Drosophila melanogaster RH22417p (Dmel\CG11158) [Q9I7S2]

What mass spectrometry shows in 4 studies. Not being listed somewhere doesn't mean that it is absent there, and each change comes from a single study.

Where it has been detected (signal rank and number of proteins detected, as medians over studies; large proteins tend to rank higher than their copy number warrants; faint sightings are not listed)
* larva — rank 2900 of 5100 (2 studies, 2800 to 3100)
* prepupa — rank 3700 of 6900 (1 study)

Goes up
* heterozygous atg2 mutation vs mtDNA mutator alone, in whole third instar Drosophila melanogaster larvae: 1.5-fold (n=4)
* heterozygous dilp1 mutation vs mtDNA mutator alone, in whole third instar Drosophila melanogaster larvae: 2.1-fold (n=4)
* heterozygous tim14 mutation vs mtDNA mutator alone, in whole third instar Drosophila melanogaster larvae: 1.8-fold (n=4)
* RpS3 heterozygous mutant vs wild type, in wing imaginal discs of third-instar larvae of Drosophila melanogaster: 1.9-fold (n=3)

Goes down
* P. entomophila infection (16 h) vs uninfected, in dissected guts of adult female Drosophila melanogaster: 1.8-fold (n=5)